# TXNDC17 Thioredoxin domain-containing protein 17, Macaca mulatta [A0A1D5RCZ3]

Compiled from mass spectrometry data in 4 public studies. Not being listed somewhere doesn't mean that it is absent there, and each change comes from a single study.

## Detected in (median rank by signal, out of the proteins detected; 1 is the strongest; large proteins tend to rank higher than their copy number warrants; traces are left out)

  skin of back — #280 of 5300 (1 study)
  kidney — #300 of 5900 (1 study)
  lung — #630 of 6200 (1 study)
  stomach — #740 of 6600 (1 study)
  pancreas — #680 of 5300 (1 study)
  cecum — #760 of 6500 (1 study)
  liver — #700 of 4900 (1 study)
  spleen — #840 of 6400 (1 study)
  pituitary gland — #950 of 7200 (1 study)
  aortic arch — #800 of 4800 (1 study)
  adrenal gland — #1000 of 7100 (1 study)
  uterus — #840 of 4800 (1 study)
  femoral artery — #760 of 3500 (1 study)
  hypothalamus — #1000 of 6100 (1 study)
  carotid artery — #860 of 4500 (1 study)
  facial skin — #760 of 3400 (1 study)
  hippocampus — #1100 of 5800 (1 study)
  fallopian tube — #1100 of 6400 (1 study)
  thyroid gland — #1000 of 5000 (1 study)
  skeletal muscle — #650 of 2000 (1 study)
  ileocecum — #1100 of 5300 (1 study)
  superior temporal gyrus — #1200 of 6000 (1 study)
  supramarginal gyrus — #1200 of 6200 (1 study)
  frontal pole — #1200 of 6000 (1 study)
  duodenum — #1200 of 5900 (1 study)
  thymus — #1400 of 6800 (1 study)
  ovary — #1100 of 4400 (1 study)
  heart — #1100 of 3300 (1 study)
  entorhinal cortex — #760 of 1300 (1 study)
  seminal plasma — #870 of 1600 (1 study)
  primary visual cortex — #800 of 1200 (1 study)
  femoral vein — #1300 of 3300 (1 study)

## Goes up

  albumin-depleted amniotic fluid from pregnant rhesus macaques | gestation day 110 vs day 85 | 1.5× (n=7)
  albumin-depleted amniotic fluid from pregnant rhesus macaques | gestation day 135 vs day 85 | 1.8× (n=7)